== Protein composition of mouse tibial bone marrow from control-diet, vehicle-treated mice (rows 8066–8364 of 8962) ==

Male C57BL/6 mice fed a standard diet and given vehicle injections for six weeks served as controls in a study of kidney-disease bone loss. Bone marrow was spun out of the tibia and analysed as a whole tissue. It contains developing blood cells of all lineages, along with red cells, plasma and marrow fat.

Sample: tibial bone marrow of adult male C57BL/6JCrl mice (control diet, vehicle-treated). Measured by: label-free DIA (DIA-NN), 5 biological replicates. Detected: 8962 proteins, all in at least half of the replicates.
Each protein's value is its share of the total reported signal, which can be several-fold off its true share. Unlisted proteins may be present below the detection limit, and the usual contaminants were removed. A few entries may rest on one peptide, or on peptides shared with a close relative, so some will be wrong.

Rank	Symbol	Protein id	Protein	Share (ppm)
8066	Ighv11-1	A0A075B5R6	Immunoglobulin heavy variable 11-1	0.46
8067	Col6a5	A6H584	Collagen alpha-5(VI) chain	0.46
8068	Ighmbp2	A0A0B4J1E3	Immunoglobulin mu DNA binding protein 2	0.46
8069	Gnptg	Q6S5C2	N-acetylglucosamine-1-phosphotransferase subunit gamma	0.46
8070	Rrp36	A0A0R4J045	rRNA biogenesis protein RRP36	0.46
8071	Nbr1	P97432	Next to BRCA1 gene 1 protein	0.46
8072	Ears2	Q9CXJ1	Nondiscriminating glutamyl-tRNA synthetase EARS2, mitochondrial	0.46
8073	Il1r2	P27931	Interleukin-1 receptor type 2	0.46
8074	Slc25a29	Q8BL03	Mitochondrial basic amino acids transporter	0.46
8075	Pwwp2a	Q69Z61	PWWP domain-containing protein 2A	0.46
8076	Tgfbr1	Q64729	TGF-beta receptor type-1	0.46
8077	Sergef	Q80YD6	Secretion-regulating guanine nucleotide exchange factor	0.46
8078	Fam83d	Q9D7I8	Protein FAM83D	0.46
8079	Ighv5-15	A0A0A6YWC7	Immunoglobulin heavy variable 5-15	0.46
8080	Gpr180	Q8BPS4	Integral membrane protein GPR180	0.45
8081	H2-Oa	Q9QWV1	H2-O alpha	0.45
8082	Zap70	P43404	Tyrosine-protein kinase ZAP-70	0.45
8083	Kdr	P35918	Vascular endothelial growth factor receptor 2	0.45
8084	Asxl2	Q8BZ32	Putative Polycomb group protein ASXL2	0.45
8085	B4galt3	Q91YY2	Beta-1,4-galactosyltransferase 3	0.45
8086	Asap2	Q7SIG6	Arf-GAP with SH3 domain, ANK repeat and PH domain-containing protein 2	0.45
8087	Setdb2	Q8C267	Histone-lysine N-methyltransferase SETDB2	0.45
8088	Numbl	O08919	Numb-like protein	0.45
8089	Slc38a9	Q8BGD6	Neutral amino acid transporter 9	0.45
8090	Dvl3	Q61062	Segment polarity protein dishevelled homolog DVL-3	0.45
8091	Tmem135	Q9CYV5	Transmembrane protein 135	0.45
8092	Mib2	Q8R516	E3 ubiquitin-protein ligase MIB2	0.45
8093	Prkaa2	Q8BRK8	5'-AMP-activated protein kinase catalytic subunit alpha-2	0.45
8094	Cep72	Q9D3R3	Centrosomal protein of 72 kDa	0.45
8095	Gm49486	E9QAC6	Galectin	0.45
8096	Ing2	Q9ESK4	Inhibitor of growth protein 2	0.44
8097	Ankrd40	Q5SUE8	Ankyrin repeat domain-containing protein 40	0.44
8098	Vwa1	Q8R2Z5	von Willebrand factor A domain-containing protein 1	0.44
8099	Me3	Q8BMF3	NADP-dependent malic enzyme, mitochondrial	0.44
8100	Zranb3	Q6NZP1	DNA annealing helicase and endonuclease ZRANB3	0.44
8101	Josd1	Q9DBJ6	Josephin-1	0.44
8102	Bend3	Q6PAL0	BEN domain-containing protein 3	0.44
8103	L3mbtl3	Q8BLB7	Lethal(3)malignant brain tumor-like protein 3	0.44
8104	Abhd15	Q5F2F2	Protein ABHD15	0.44
8105	Kctd9	A0AA74KUV6	Potassium channel tetramerisation domain containing 9	0.44
8106	Eapp	Q5BU09	E2F-associated phosphoprotein	0.44
8107	Pyurf	Q9D1C3	Protein preY, mitochondrial	0.44
8108	Naf1	Q3UMQ8	H/ACA ribonucleoprotein complex non-core subunit NAF1	0.44
8109	Lysmd1	Q9D0E3	LysM and putative peptidoglycan-binding domain-containing protein 1	0.44
8110	Dlg2	Q91XM9	Disks large homolog 2	0.44
8111	Glce	Q9EPS3	D-glucuronyl C5-epimerase	0.44
8112	Grk3	Q3UYH7	G protein-coupled receptor kinase 3	0.44
8113	Lpin2	Q99PI5	Phosphatidate phosphatase LPIN2	0.44
8114	Lig4	Q8BTF7	DNA ligase 4	0.44
8115	Fbxl15	Q91W61	F-box/LRR-repeat protein 15	0.44
8116	Klf1	A0A6I8MWY6	Kruppel-like transcription factor 1 (erythroid)	0.44
8117	Atrip	Q8BMG1	ATR-interacting protein	0.44
8118	Cdyl2	Q9D5D8	Chromodomain Y-like protein 2	0.44
8119	Mettl21A	Q9CQL0	Protein N-lysine methyltransferase METTL21A	0.43
8120	Mapda	Q80SY6	N6-Methyl-AMP deaminase	0.43
8121	Med26	Q7TN02	Mediator of RNA polymerase II transcription subunit 26	0.43
8122	Rnf167	Q91XF4	E3 ubiquitin-protein ligase RNF167	0.43
8123	Fstl1	Q62356	Follistatin-related protein 1	0.43
8124	Ssbp2	Q9CYZ8	Single-stranded DNA-binding protein 2	0.43
8125	Mnt	O08789	Max-binding protein MNT	0.43
8126	Tmsb15b1	A2AF33	Thymosin beta	0.43
8127	Leprot	O89013	Leptin receptor gene-related protein	0.43
8128	Kmt5b	Q3U8K7	Histone-lysine N-methyltransferase KMT5B	0.43
8129	Fbxo11	Q7TPD1	F-box only protein 11	0.43
8130	Bub1	O08901	Mitotic checkpoint serine/threonine-protein kinase BUB1	0.43
8131	Creld1	Q91XD7	Protein disulfide isomerase Creld1	0.43
8132	Sgcg	P82348	Gamma-sarcoglycan	0.43
8133	Egfl7	Q9QXT5	Epidermal growth factor-like protein 7	0.43
8134	Tpbg	Q9Z0L0	Trophoblast glycoprotein	0.42
8135	Il18r1	Q61098	Interleukin-18 receptor 1	0.42
8136	Mfsd3	Q5U419	Major facilitator superfamily domain-containing protein 3	0.42
8137	Kat2a	Q9JHD2	Histone acetyltransferase KAT2A	0.42
8138	Cspg4	Q8VHY0	Chondroitin sulfate proteoglycan 4	0.42
8139	Sgce	O70258	Epsilon-sarcoglycan	0.42
8140	Vnn1	Q9Z0K8	Pantetheinase	0.42
8141	Atg101	Q9D8Z6	Autophagy-related protein 101	0.42
8142	Yipf6	Q8BR70	Protein YIPF6	0.42
8143	Fv1	P70213	Friend virus susceptibility protein 1	0.42
8144	Ppcdc	Q8BZB2	Phosphopantothenoylcysteine decarboxylase	0.42
8145	Hmgn3	Q9DCB1	High mobility group nucleosome-binding domain-containing protein 3	0.42
8146	Rnf135	Q9CWS1	E3 ubiquitin-protein ligase RNF135	0.42
8147	Hgf	Q08048	Hepatocyte growth factor	0.42
8148	Slc1a3	P56564	Excitatory amino acid transporter 1	0.42
8149	Pigh	Q5M9N4	Phosphatidylinositol N-acetylglucosaminyltransferase subunit H	0.42
8150	Exd2	Q8VEG4	Exonuclease 3'-5' domain-containing protein 2	0.42
8151	Zcrb1	Q9CZ96	Zinc finger CCHC-type and RNA-binding motif-containing protein 1	0.42
8152	Qsox2	Q3TMX7	Sulfhydryl oxidase 2	0.41
8153	Hrob	Q32P12	Homologous recombination OB-fold protein	0.41
8154	Alg10b	Q3UGP8	Dol-P-Glc:Glc(2)Man(9)GlcNAc(2)-PP-Dol alpha-1,2-glucosyltransferase	0.41
8155	R3hdm2	Q80TM6	R3H domain-containing protein 2	0.41
8156	Klhl11	Q8CE33	Kelch-like protein 11	0.41
8157	Cep70	Q6IQY5	Centrosomal protein of 70 kDa	0.41
8158	Nt5dc3	Q3UHB1	5'-nucleotidase domain-containing protein 3	0.41
8159	Prkce	P16054	Protein kinase C epsilon type	0.41
8160	Tprn	A2AI08	Taperin	0.41
8161	Crtc3	Q91X84	CREB-regulated transcription coactivator 3	0.41
8162	Slc7a7	Q9Z1K8	Y+L amino acid transporter 1	0.41
8163	Mto1	Q923Z3	5-taurinomethyluridine-[tRNA] synthase subunit MTO1, mitochondrial	0.41
8164	Pyroxd1	Q3TMV7	Pyridine nucleotide-disulfide oxidoreductase domain-containing protein 1	0.41
8165	Edrf1	Q6GQV7	Erythroid differentiation-related factor 1	0.41
8166	Dph6	Q9CQ28	Diphthine--ammonia ligase	0.41
8167	Mid1ip1	Q9CQ20	Mid1-interacting protein 1	0.41
8168	Cenpx	Q8C4X1	Centromere protein X	0.41
8169	Abi2	P62484	Abl interactor 2	0.41
8170	Esco1	Q69Z69	N-acetyltransferase ESCO1	0.41
8171	Mfsd6	D3Z183	Major facilitator superfamily domain containing 6	0.41
8172	Cd300lb	Q3U497	CMRF35-like molecule 7	0.41
8173	Trim5	E9PV98	Tripartite motif-containing 5	0.41
8174	Ostm1	Q8BGT0	Osteopetrosis-associated transmembrane protein 1	0.4
8175	Smim26	Q3V460	Gene model 561, (NCBI)	0.4
8176	Klra17	Q9JMA4	Killer cell lectin-like receptor, subfamily A, member 17	0.4
8177	Cadm1	Q8R5M8	Cell adhesion molecule 1	0.4
8178	Hdac5	B7ZDF5	Histone deacetylase	0.4
8179	Cenpt	Q3TJM4	Centromere protein T	0.4
8180	Xpr1	Q9Z0U0	Solute carrier family 53 member 1	0.4
8181	Rad51d	O55230	DNA repair protein RAD51 homolog 4	0.4
8182	Sbp	P15501	Prostatic spermine-binding protein	0.4
8183	Tbc1d14	E9Q2V7	TBC1 domain family, member 14	0.4
8184	Tdrkh	Q80VL1	Tudor and KH domain-containing protein	0.4
8185	Ercc6	F8VPZ5	DNA excision repair protein ERCC-6	0.4
8186	Trim30d	E9PWL0	Tripartite motif-containing 30D	0.4
8187	Phf12	Q5SPL2	PHD finger protein 12	0.39
8188	Rab2b	P59279	Ras-related protein Rab-2B	0.39
8189	Arfip2	Q8K221	Arfaptin-2	0.39
8190	Kctd6	Q8BNL5	BTB/POZ domain-containing protein KCTD6	0.39
8191	Tmem71	Q149F5	Transmembrane protein 71	0.39
8192	Brwd3	A2AHJ4	Bromodomain and WD repeat-containing protein 3	0.39
8193	Ydjc	Q14BV6	Carbohydrate deacetylase	0.39
8194	Ccp110	Q7TSH4	Centriolar coiled-coil protein of 110 kDa	0.39
8195	Chst14	Q80V53	Carbohydrate sulfotransferase 14	0.39
8196	Kat14	Q8CID0	Cysteine-rich protein 2-binding protein	0.39
8197	Cox11	Q6P8I6	Cytochrome c oxidase assembly protein COX11, mitochondrial	0.38
8198	Cyp4f13	Q99N19	Cytochrome P450 CYP4F13	0.38
8199	Fbln2	P37889	Fibulin-2	0.38
8200	Serpinb8	O08800	Serpin B8	0.38
8201	Plin2	P43883	Perilipin-2	0.38
8202	Ptgfrn	Q9WV91	Prostaglandin F2 receptor negative regulator	0.38
8203	Aff3	P51827	AF4/FMR2 family member 3	0.38
8204	P2ry13	Q9D8I2	P2Y purinoceptor 13	0.38
8205	Mras	O08989	Ras-related protein M-Ras	0.38
8206	Ccnyl1	D3YUJ3	Cyclin-Y-like protein 1	0.38
8207	Tstd2	Q3U269	Thiosulfate sulfurtransferase/rhodanese-like domain-containing protein 2	0.38
8208	Ranbp6	Q8BIV3	Ran-binding protein 6	0.38
8209	Dnajc25	A2ALW5	DnaJ homolog subfamily C member 25	0.38
8210	Limk1	P53668	LIM domain kinase 1	0.38
8211	Lyplal1	Q3UFF7	Lysophospholipase-like protein 1	0.38
8212	Zbtb43	Q9DAI4	Zinc finger and BTB domain-containing protein 43	0.38
8213	Osbpl5	Q9ER64	Oxysterol-binding protein-related protein 5	0.38
8214	Cracr2a	Q3UP38	EF-hand calcium-binding domain-containing protein 4B	0.38
8215	Chn2	Q3V2R3	Chimaerin	0.38
8216	Cox10	Q8CFY5	Protoheme IX farnesyltransferase, mitochondrial	0.38
8217	Mrm1	Q99J25	rRNA methyltransferase 1, mitochondrial	0.37
8218	Pdcd7	Q3U2X6	Programmed cell death 7	0.37
8219	Ccdc28b	Q8CEG5	Coiled-coil domain-containing protein 28B	0.37
8220	Aspm	Q8CJ27	Abnormal spindle-like microcephaly-associated protein homolog	0.37
8221	Nectin2	P32507	Nectin-2	0.37
8222	Sbno2	Q7TNB8	Protein strawberry notch homolog 2	0.37
8223	Mga	A2AWL7	MAX gene-associated protein	0.37
8224	4930523C07Rik	E9Q2T4	RIKEN cDNA 4930523C07 gene	0.37
8225	Arhgap35	Q91YM2	Rho GTPase-activating protein 35	0.37
8226	Tpsb2	P21845	Tryptase beta-2	0.37
8227	Tmem59	Q9QY73	Transmembrane protein 59	0.37
8228	Slc25a30	Q9CR58	Kidney mitochondrial carrier protein 1	0.37
8229	Cbx6	Q9DBY5	Chromobox protein homolog 6	0.37
8230	Armc5	Q5EBP3	Armadillo repeat-containing protein 5	0.37
8231	Wfs1	P56695	Wolframin	0.37
8232	Dgcr6	O35347	Protein DGCR6	0.37
8233	Znf608	Q56A10	Zinc finger protein 608	0.37
8234	Gpat3	Q8C0N2	Glycerol-3-phosphate acyltransferase 3	0.37
8235	Slc23a2	Q9EPR4	Solute carrier family 23 member 2	0.37
8236	Pbx2	O35984	Pre-B-cell leukemia transcription factor 2	0.37
8237	Rest	Q8VIG1	RE1-silencing transcription factor	0.37
8238	Mxra8	Q9DBV4	Matrix remodeling-associated protein 8	0.37
8239	Adam19	O35674	Disintegrin and metalloproteinase domain-containing protein 19	0.37
8240	Epc2	Q8C0I4	Enhancer of polycomb homolog 2	0.36
8241	Paat	Q9D2Q3	ATPase PAAT	0.36
8242	E2f3	O35261	Transcription factor E2F3	0.36
8243	Pik3r2	O08908	Phosphatidylinositol 3-kinase regulatory subunit beta	0.36
8244	Rbis	Q0VG62	Ribosomal biogenesis factor	0.36
8245	Chchd10	Q7TNL9	Coiled-coil-helix-coiled-coil-helix domain containing 10	0.36
8246	Atp8b4	A2ANX3	Phospholipid-transporting ATPase	0.36
8247	Nlrp1a	Q2LKU9	NACHT, LRR and PYD domains-containing protein 1a	0.36
8248	Pigg	D3Z3Y1	GPI ethanolamine phosphate transferase 2	0.36
8249	Gpbp1	Q6NXH3	Vasculin	0.36
8250	Scarf1	Q5ND28	Scavenger receptor class F member 1	0.36
8251	Manea	Q6NXH2	Glycoprotein endo-alpha-1,2-mannosidase	0.36
8252	Tlr5	A0A0A6YVY4	Toll-like receptor 5	0.36
8253	Zc3h3	Q8CHP0	Zinc finger CCCH domain-containing protein 3	0.36
8254	Lipt2	Q9D009	Octanoyl-[acyl-carrier-protein]:protein N-octanoyltransferase LIPT2, mitochondrial	0.36
8255	Gtf2h5	Q8K2X8	General transcription factor IIH subunit 5	0.36
8256	Dcp1b	Q3U564	mRNA-decapping enzyme 1B	0.36
8257	Lmbrd2	Q8C561	G-protein coupled receptor-associated protein LMBRD2	0.36
8258	Mllt10	O54826	Protein AF-10	0.36
8259	Sfmbt1	Q9JMD1	Scm-like with four MBT domains protein 1	0.36
8260	Rccd1	Q8BTU7	RCC1 domain-containing protein 1	0.36
8261	Clk2	O35491	Dual specificity protein kinase CLK2	0.36
8262	Kat2b	Q9JHD1	Histone acetyltransferase KAT2B	0.35
8263	Trim11	Q99PQ2	E3 ubiquitin-protein ligase TRIM11	0.35
8264	Dusp19	Q8K4T5	Dual specificity protein phosphatase 19	0.35
8265	Ubxn8	Q9QZ49	UBX domain-containing protein 8	0.35
8266	Klf3	Q60980	Krueppel-like factor 3	0.35
8267	Mmp2	P33434	72 kDa type IV collagenase	0.35
8268	Lysmd3	Q99LE3	LysM and putative peptidoglycan-binding domain-containing protein 3	0.35
8269	Zbtb44	Q8R0A2	Zinc finger and BTB domain-containing protein 44	0.35
8270	Xpa	Q64267	DNA repair protein complementing XP-A cells homolog	0.35
8271	Hipk1	O88904	Homeodomain-interacting protein kinase 1	0.35
8272	Scaper	B2RXS3	S phase cyclin A-associated protein in the ER	0.35
8273	Ucp3	P56501	Putative mitochondrial transporter UCP3	0.35
8274	Sirt3	Q8R104	NAD-dependent protein deacetylase sirtuin-3	0.35
8275	Epha2	Q03145	Ephrin type-A receptor 2	0.35
8276	Phf21a	Q6ZPK0	PHD finger protein 21A	0.35
8277	Cldn13	Q9Z0S4	Claudin-13	0.35
8278	Umod	Q91X17	Uromodulin	0.35
8279	Rnf166	Q3U9F6	E3 ubiquitin-protein ligase RNF166	0.35
8280	Senp8	Q9D2Z4	Sentrin-specific protease 8	0.35
8281	Relt	Q8BX43	Tumor necrosis factor receptor superfamily member 19L	0.35
8282	Ndufaf6	A2AIL4	NADH dehydrogenase (ubiquinone) complex I, assembly factor 6	0.35
8283	Bach2	P97303	Transcription regulator protein BACH2	0.34
8284	Brms1l	Q3U1T3	Breast cancer metastasis-suppressor 1-like protein	0.34
8285	Ilrun	Q3TT38	Protein ILRUN	0.34
8286	Phlda3	Q9WV95	Pleckstrin homology-like domain family A member 3	0.34
8287	Tmem101	Q91VP7	Transmembrane protein 101	0.34
8288	Osbpl3	D3Z194	Oxysterol-binding protein	0.34
8289	Trim3	Q9R1R2	Tripartite motif-containing protein 3	0.34
8290	Rgp1	Q8BHT7	RAB6A-GEF complex partner protein 2	0.34
8291	Npr1	P18293	Atrial natriuretic peptide receptor 1	0.34
8292	Hsd3b7	Q9EQC1	3 beta-hydroxysteroid dehydrogenase type 7	0.34
8293	Plpp6	Q9D4F2	Polyisoprenoid diphosphate/phosphate phosphohydrolase PLPP6	0.34
8294	Sesn1	P58006	Sestrin-1	0.34
8295	Znf280d	Q68FE8	Zinc finger protein 280D	0.34
8296	Szt2	A2A9C3	KICSTOR complex protein SZT2	0.34
8297	Fggy	A2AJL3	FGGY carbohydrate kinase domain-containing protein	0.34
8298	Iqsec2	Q5DU25	IQ motif and SEC7 domain-containing protein 2	0.34
8299	Thumpd2	Q9CZB3	U6 snRNA (guanine-N(2))-methyltransferase THUMPD2	0.34
8300	Amot	Q8VHG2	Angiomotin	0.34
8301	Btbd1	P58544	BTB/POZ domain-containing protein 1	0.34
8302	St8sia4	Q64692	CMP-N-acetylneuraminate-poly-alpha-2,8-sialyltransferase	0.33
8303	Rnf168	Q80XJ2	E3 ubiquitin-protein ligase RNF168	0.33
8304	Ptprg	Q05909	Receptor-type tyrosine-protein phosphatase gamma	0.33
8305	Fbxo33	Q8VE08	F-box only protein 33	0.33
8306	Swsap1	Q8VCI7	ATPase SWSAP1	0.33
8307	Cyb5d2	Q5SSH8	Neuferricin	0.33
8308	Casp8ap2	Q9WUF3	CASP8-associated protein 2	0.33
8309	Firrm	Q3TQQ9	FIGNL1-interacting regulator of recombination and mitosis	0.33
8310	Mefv	Q9JJ26	Pyrin	0.33
8311	Atl1	Q8BH66	Atlastin-1	0.33
8312	Atg16l2	Q6KAU8	Protein Atg16l2	0.33
8313	Zfp397	Q7TNK4	Zinc finger protein 397	0.33
8314	Sdhaf1	Q3U276	Succinate dehydrogenase assembly factor 1, mitochondrial	0.33
8315	Grpel2	O88396	GrpE protein homolog 2, mitochondrial	0.33
8316	Nr2c1	Q505F1	Nuclear receptor subfamily 2 group C member 1	0.33
8317	Gas2l1	Q8JZP9	GAS2-like protein 1	0.33
8318	Zfyve21	Q8VCM3	Zinc finger FYVE domain-containing protein 21	0.33
8319	Cercam	A3KGW5	Inactive glycosyltransferase 25 family member 3	0.33
8320	Nudt22	Q9DD16	Uridine diphosphate glucose pyrophosphatase NUDT22	0.32
8321	Hif1an	Q8BLR9	Hypoxia-inducible factor 1-alpha inhibitor	0.32
8322	Setd1b	Q8CFT2	Histone-lysine N-methyltransferase SETD1B	0.32
8323	Ccdc137	Q8R0K4	Coiled-coil domain-containing protein 137	0.32
8324	Il2rg	P34902	Cytokine receptor common subunit gamma	0.32
8325	Siah1a/Siah1b	P61092	E3 ubiquitin-protein ligase SIAH1A	0.32
8326	Spire1	A0A5H1ZRL1	Spire type actin nucleation factor 1	0.32
8327	Htra1	Q9R118	Serine protease HTRA1	0.32
8328	Itga7	Q3TZS3	Integrin alpha 7	0.32
8329	Upf3a	Q3ULJ3	UPF3 regulator of nonsense transcripts homolog A (Yeast)	0.32
8330	Trerf1	Q8BXJ2	Transcriptional-regulating factor 1	0.32
8331	Adam9	Q61072	Disintegrin and metalloproteinase domain-containing protein 9	0.32
8332	Txnl4b	Q8BUH1	Thioredoxin-like protein 4B	0.32
8333	Phc3	Q8CHP6	Polyhomeotic-like protein 3	0.32
8334	Etv3	Q8R4Z4	ETS translocation variant 3	0.32
8335	Serpina3f	Q80X76	Serine protease inhibitor A3F	0.32
8336	Znrf1	Q91V17	E3 ubiquitin-protein ligase ZNRF1	0.32
8337	Xylb	Q3TNA1	Xylulose kinase	0.32
8338	Lin37	Q9D8N6	Protein lin-37 homolog	0.32
8339	Spice1	Q8C804	Spindle and centriole-associated protein 1	0.31
8340	Klf2	Q60843	Krueppel-like factor 2	0.31
8341	Dmwd	Q08274	Dystrophia myotonica WD repeat-containing protein	0.31
8342	Tpst1	O70281	Protein-tyrosine sulfotransferase 1	0.31
8343	Alkbh7	Q9D6Z0	Alpha-ketoglutarate-dependent dioxygenase alkB homolog 7, mitochondrial	0.31
8344	Trpm2	Q91YD4	Transient receptor potential cation channel subfamily M member 2	0.31
8345	Dock6	Q8VDR9	Dedicator of cytokinesis protein 6	0.31
8346	Rassf3	Q99P51	Ras association domain-containing protein 3	0.31
8347	Myo15a	F6VXK7	Myosin XVA	0.31
8348	Clic5	Q8BXK9	Chloride intracellular channel protein 5	0.31
8349	Nthl1	O35980	Endonuclease III-like protein 1	0.31
8350	Tcf4	A0A0J9YTW1	Transcription factor 4	0.31
8351	Carmil1	Q6EDY6	F-actin-uncapping protein LRRC16A	0.31
8352	Jade1	Q6ZPI0	Protein Jade-1	0.31
8353	Susd1	A2AN91	Sushi domain containing 1	0.31
8354	Samtor	Q8BXK4	S-adenosylmethionine sensor upstream of mTORC1	0.31
8355	Ppm1k	Q8BXN7	Protein phosphatase Mn(2+)-dependent 1K	0.31
8356	Yeats2	Q3TUF7	YEATS domain-containing protein 2	0.31
8357	Phyhd1	Q9DB26	Phytanoyl-CoA dioxygenase domain-containing protein 1	0.31
8358	Pxdc1	Q8JZU6	PX domain-containing protein 1	0.31
8359	Bahd1	Q497V6	Bromo adjacent homology domain-containing 1 protein	0.31
8360	Dot1l	Q6XZL8	Histone-lysine N-methyltransferase, H3 lysine-79 specific	0.31
8361	Nrip2	Q9JHR9	Nuclear receptor-interacting protein 2	0.31
8362	Ticrr	Q8BQ33	Treslin	0.31
8363	Slc39a14	Q75N73	Metal cation symporter ZIP14	0.31
8364	Tfdp2	A0A087WPU8	Transcription factor	0.3